Tecpr2 (Tectonin beta-propeller repeat containing 2), Rattus norvegicus

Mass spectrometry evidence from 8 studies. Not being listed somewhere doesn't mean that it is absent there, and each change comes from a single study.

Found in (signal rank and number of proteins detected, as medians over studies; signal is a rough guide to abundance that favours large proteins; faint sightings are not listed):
- frontal cortex  rank 2400 of 6700 (1 study)
- hippocampus  rank 3100 of 8000 (3 studies, 2100 to 5400)
- medial prefrontal cortex  rank 2800 of 4500 (1 study)
- neurointermediate lobe of pituitary  rank 3600 of 7400 (2 studies, 3300 to 3900)

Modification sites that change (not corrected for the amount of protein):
- S777 phosphorylation (D4A6U4): DNP vs untreated, in differentiated rat L6 myotubes: quantified only in DNP (n=4)